Transcription elongation factor SPT6-like (At1g63210) in Arabidopsis thaliana

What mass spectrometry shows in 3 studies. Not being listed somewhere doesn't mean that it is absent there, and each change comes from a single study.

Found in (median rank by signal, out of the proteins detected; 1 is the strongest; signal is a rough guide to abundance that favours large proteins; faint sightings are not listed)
cultured cells: #360 of 3500 (1 study)
whole plant: #2200 of 10000 (1 study)

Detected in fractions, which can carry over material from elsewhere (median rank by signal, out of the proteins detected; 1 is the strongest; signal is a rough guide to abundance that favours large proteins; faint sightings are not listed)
root, plasma membrane: #1400 of 4800 (1 study)

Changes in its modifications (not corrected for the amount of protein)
S999 phosphorylation (Q9CAM1): Arabidopsis thaliana suspension cell cultures | phosphite vs phosphate-starved | 2.4-fold higher (n=3)